**GART – Trifunctional purine biosynthetic protein adenosine-3 in Felis catus**

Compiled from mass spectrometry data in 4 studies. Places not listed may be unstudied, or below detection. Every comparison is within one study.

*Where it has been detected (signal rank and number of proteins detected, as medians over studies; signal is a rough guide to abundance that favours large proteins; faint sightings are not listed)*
- renal medulla [no. 230 of 2400 (1 study)]
- renal cortex [no. 330 of 2600 (1 study)]
- oocytes [no. 710 of 3200 (1 study)]
- brain [no. 550 of 1300 (1 study)]
- skeletal muscle [no. 1200 of 2100 (1 study)]